Synaptonemal complex protein 2 (SYCP2), Homo sapiens

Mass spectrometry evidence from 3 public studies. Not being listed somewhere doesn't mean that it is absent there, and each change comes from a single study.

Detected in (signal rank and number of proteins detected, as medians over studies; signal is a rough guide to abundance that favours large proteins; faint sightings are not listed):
testis; #1700 of 5700 (1 study)

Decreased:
7 days after wounding vs 1 day after wounding, in full-thickness skin biopsies from leg wounds of healthy older adults: 2x (n=14)

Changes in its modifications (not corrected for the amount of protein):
S1138 phosphorylation (Q9BX26): 2 µM rosiglitazone vs solvent control, in differentiated human SGBS adipocytes at day 12: 3.4x higher (n=4)
S1138 phosphorylation (Q9BX26): differentiated adipocytes (solvent) vs preadipocytes, in differentiated human SGBS adipocytes at day 12 vs human SGBS preadipocytes: 6.1x higher (n=4)